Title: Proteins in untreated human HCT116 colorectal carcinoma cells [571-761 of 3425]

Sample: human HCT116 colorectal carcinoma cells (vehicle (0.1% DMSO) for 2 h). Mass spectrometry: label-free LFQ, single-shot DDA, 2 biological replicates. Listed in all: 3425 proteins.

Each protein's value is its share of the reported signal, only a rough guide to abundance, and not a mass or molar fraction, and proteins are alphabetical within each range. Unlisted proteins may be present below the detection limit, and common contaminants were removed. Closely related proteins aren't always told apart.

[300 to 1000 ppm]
Actin-related protein 2 (ACTR2)
Double-stranded RNA-specific adenosine deaminase (ADAR)
Coatomer subunit delta (ARCN1)
Caprin-1 (CAPRIN1)
RNA cytosine C(5)-methyltransferase NSUN2 (NSUN2)
D-3-phosphoglycerate dehydrogenase (PHGDH)
Reticulocalbin-1 (RCN1)
S-phase kinase-associated protein 1 (SKP1)

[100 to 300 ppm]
Complex I assembly factor ACAD9, mitochondrial (ACAD9)
Very long-chain specific acyl-CoA dehydrogenase, mitochondrial (ACADVL)
Apoptotic chromatin condensation inducer in the nucleus (ACIN1)
Alpha-centractin (ACTR1A)
Adenylosuccinate lyase (ADSL)
Apoptosis-inducing factor 1, mitochondrial (AIFM1)
Adenylate kinase 2, mitochondrial (AK2)
Alpha-aminoadipic semialdehyde dehydrogenase (ALDH7A1)
4-trimethylaminobutyraldehyde dehydrogenase (ALDH9A1)
Annexin A11 (ANXA11)
Acylamino-acid-releasing enzyme (APEH)
Adenine phosphoribosyltransferase (APRT)
ADP-ribosylation factor 4 (ARF4)
Actin-related protein 2/3 complex subunit 1B (ARPC1B)
Actin-related protein 2/3 complex subunit 2 (ARPC2)
ATPase family AAA domain-containing protein 3A (ATAD3A)
ATP synthase F(1) complex subunit gamma, mitochondrial (ATP5F1C)
ATP synthase F(1) complex subunit delta, mitochondrial (ATP5F1D)
ATP synthase peripheral stalk subunit b, mitochondrial (ATP5PB)
V-type proton ATPase catalytic subunit A (ATP6V1A)
Ataxin-2-like protein (ATXN2L)
Barrier-to-autointegration factor (BANF1)
Bcl-2-associated transcription factor 1 (BCLAF1)
Bleomycin hydrolase (BLMH)
Flavin reductase (NADPH) (BLVRB)
BolA-like protein 2 (BOLA2)
Ribosome biogenesis protein BRX1 homolog (BRIX1)
Transcription factor BTF3 (BTF3)
Calumenin (CALU)
Macrophage-capping protein (CAPG)
Calpain-1 catalytic subunit (CAPN1)
Calpain-2 catalytic subunit (CAPN2)
Chromodomain-helicase-DNA-binding protein 4 (CHD4)
Anamorsin (CIAPIN1)
Cytoskeleton-associated protein 5 (CKAP5)
CCHC-type zinc finger nucleic acid binding protein (CNBP)
Cytosolic non-specific dipeptidase (CNDP2)
Coatomer subunit gamma-1 (COPG1)
Catenin beta-1 (CTNNB1)
CTP synthase 1 (CTPS1)
Cytochrome b5 type B (CYB5B)
Cytochrome c1, heme protein, mitochondrial (CYC1)
DAZ-associated protein 1 (DAZAP1)
D-dopachrome decarboxylase (DDT/DDTL)
ATP-dependent RNA helicase DDX18 (DDX18)
ATP-dependent RNA helicase DDX19A (DDX19A)
ATP-dependent RNA helicase DDX24 (DDX24)
ATP-dependent RNA helicase DDX42 (DDX42)
Probable ATP-dependent RNA helicase DDX46 (DDX46)
H/ACA ribonucleoprotein complex subunit DKC1 (DKC1)
Dihydrolipoyl dehydrogenase, mitochondrial (DLD)
DnaJ homolog subfamily B member 1 (DNAJB1)
DnaJ homolog subfamily B member 11 (DNAJB11)
Dipeptidyl peptidase 3 (DPP3)
Dihydropyrimidinase-related protein 2 (DPYSL2)
Desmoglein-2 (DSG2)
Deoxyuridine 5'-triphosphate nucleotidohydrolase, mitochondrial (DUT)
Eukaryotic translation initiation factor 1 (EIF1)
Eukaryotic translation initiation factor 2A (EIF2A)
Eukaryotic translation initiation factor 2 subunit 2 (EIF2S2)
Eukaryotic translation initiation factor 3 subunit H (EIF3H)
Eukaryotic translation initiation factor 3 subunit K (EIF3K)
Eukaryotic translation initiation factor 3 subunit M (EIF3M)
Eukaryotic translation initiation factor 4E (EIF4E)
Eukaryotic translation initiation factor 4 gamma 2 (EIF4G2)
Elongin-C (ELOC)
Protein 4.1 (EPB41)
Band 4.1-like protein 2 (EPB41L2)
Electron transfer flavoprotein subunit alpha, mitochondrial (ETFA)
Electron transfer flavoprotein subunit beta (ETFB)
Ubiquitin-like FUBI-ribosomal protein eS30 fusion protein (FAU)
Peptidyl-prolyl cis-trans isomerase FKBP3 (FKBP3)
Far upstream element-binding protein 3 (FUBP3)
RNA-binding protein FXR1 (FXR1)
Stalled ribosome sensor GCN1 (GCN1)
Guanine nucleotide-binding protein G(I)/G(S)/G(T) subunit beta-1 (GNB1)
GrpE protein homolog 1, mitochondrial (GRPEL1)
Eukaryotic peptide chain release factor GTP-binding subunit ERF3A (GSPT1)
Glutathione synthetase (GSS)
General transcription factor II-I (GTF2I)
Trifunctional enzyme subunit beta, mitochondrial (HADHB)
HLA class I histocompatibility antigen, A alpha chain (HLA-A)
Hydroxymethylglutaryl-CoA synthase, cytoplasmic (HMGCS1)
Heterogeneous nuclear ribonucleoprotein H3 (HNRNPH3)
Heterogeneous nuclear ribonucleoprotein U-like protein 2 (HNRNPUL2)
Hypoxanthine-guanine phosphoribosyltransferase (HPRT1)
Isoleucine--tRNA ligase, mitochondrial (IARS2)
Insulin-degrading enzyme (IDE)
Isocitrate dehydrogenase [NADP], mitochondrial (IDH2)
Insulin-like growth factor 2 mRNA-binding protein 2 (IGF2BP2)
Insulin-like growth factor 2 mRNA-binding protein 3 (IGF2BP3)
Integrin beta-1 (ITGB1)
Importin subunit alpha-3 (KPNA4)
LIM domain and actin-binding protein 1 (LIMA1)
Lon protease homolog, mitochondrial (LONP1)
Leucine-rich repeat-containing protein 47 (LRRC47)
Leucine-rich repeat flightless-interacting protein 1 (LRRFIP1)
Core histone macro-H2A.1 (MACROH2A1)
Mesencephalic astrocyte-derived neurotrophic factor (MANF)
Methionine aminopeptidase 1 (METAP1)
Large ribosomal subunit protein bL12m (MRPL12)
mRNA turnover protein 4 homolog (MRTO4)
Monofunctional C1-tetrahydrofolate synthase, mitochondrial (MTHFD1L)
Myotrophin (MTPN)
Myb-binding protein 1A (MYBBP1A)
Myosin-10 (MYH10)
Myosin light chain 1/3, skeletal muscle isoform (MYL1/MYL3)
Unconventional myosin-Ic (MYO1C)
N-alpha-acetyltransferase 10 (NAA10)
N-alpha-acetyltransferase 50 (NAA50)
Nicotinamide phosphoribosyltransferase (NAMPT)
RNA cytidine acetyltransferase (NAT10)
Vesicle-fusing ATPase (NSF)
Cleavage and polyadenylation specificity factor subunit 5 (NUDT21)
Nuclear mitotic apparatus protein 1 (NUMA1)
Nuclear pore complex protein Nup155 (NUP155)
Nuclear pore complex protein Nup93 (NUP93)
Ornithine aminotransferase, mitochondrial (OAT)
Ubiquitin thioesterase OTUB1 (OTUB1)
Polyadenylate-binding protein 4 (PABPC4)
Platelet-activating factor acetylhydrolase IB subunit beta (PAFAH1B1)
Platelet-activating factor acetylhydrolase IB subunit alpha1 (PAFAH1B3)
Pyruvate dehydrogenase E1 component subunit beta, mitochondrial (PDHB)
Pescadillo homolog (PES1)
Phosphoribosylformylglycinamidine synthase (PFAS)
ATP-dependent 6-phosphofructokinase, muscle type (PFKM)
Serine/threonine-protein phosphatase PGAM5, mitochondrial (PGAM5)
Phosphopentomutase (PGM2)
Plastin-3 (PLS3)
Peptidyl-prolyl cis-trans isomerase F, mitochondrial (PPIF)
cAMP-dependent protein kinase type I-alpha regulatory subunit (PRKAR1A)
Proteasome subunit beta type-7 (PSMB7)
26S proteasome regulatory subunit 6A (PSMC3)
26S proteasome regulatory subunit 10B (PSMC6)
26S proteasome non-ATPase regulatory subunit 7 (PSMD7)
26S proteasome non-ATPase regulatory subunit 8 (PSMD8)
Proteasome activator complex subunit 2 (PSME2)
Proteasome activator complex subunit 3 (PSME3)
Paraspeckle component 1 (PSPC1)
Ras-related protein Rab-14 (RAB14)
Ran GTPase-activating protein 1 (RANGAP1)
Histone-binding protein RBBP7 (RBBP7)
RNA-binding protein 25 (RBM25)
RNA-binding protein 8A (RBM8A)
Large ribosomal subunit protein eL31 (RPL31)
Ribosomal protein eL42-like (RPL36AL/RPL36A)
Large ribosomal subunit protein P1 (RPLP1)
Small ribosomal subunit protein uS19 (RPS15)
Small ribosomal subunit protein uS12 (RPS23)
Small ribosomal subunit protein uS14 (RPS29)
Ribonucleoside-diphosphate reductase large subunit (RRM1)
Ribonucleoside-diphosphate reductase subunit M2 (RRM2)
RRP12-like protein (RRP12)
Protein S100-A10 (S100A10)
SUMO-activating enzyme subunit 1 (SAE1)
Scaffold attachment factor B1 (SAFB)
Succinate dehydrogenase [ubiquinone] flavoprotein subunit, mitochondrial (SDHA)
Septin-11 (SEPTIN11)
Splicing factor 3A subunit 3 (SF3A3)
Structural maintenance of chromosomes protein 1A (SMC1A)
Structural maintenance of chromosomes protein 3 (SMC3)
U5 small nuclear ribonucleoprotein 40 kDa protein (SNRNP40)
U2 small nuclear ribonucleoprotein A' (SNRPA1)
Sorcin (SRI)
Serine/arginine-rich splicing factor 9 (SRSF9)
Stomatin-like protein 2, mitochondrial (STOML2)
Activated RNA polymerase II transcriptional coactivator p15 (SUB1)
Protein SGT1 homolog (SUGT1)
Small ubiquitin-related modifier 2 (SUMO2/SUMO4)
Testin (TES)
Transformer-2 protein homolog beta (TRA2B)
Tubulin--tyrosine ligase-like protein 12 (TTLL12)
Tubulin beta-6 chain (TUBB6)
Tubulin beta-8 chain (TUBB8)
Splicing factor U2AF 65 kDa subunit (U2AF2)
SUMO-conjugating enzyme UBC9 (UBE2I)
Ubiquitin-conjugating enzyme E2 L3 (UBE2L3/UBE2L5)
Ubiquitin-conjugating enzyme E2 variant 2 (UBE2V2)
Ubiquitin carboxyl-terminal hydrolase 14 (USP14)
Ubiquitin carboxyl-terminal hydrolase 7 (USP7)
Non-selective voltage-gated ion channel VDAC3 (VDAC3)
Tryptophan--tRNA ligase, cytoplasmic (WARS1)
5'-3' exoribonuclease 2 (XRN2)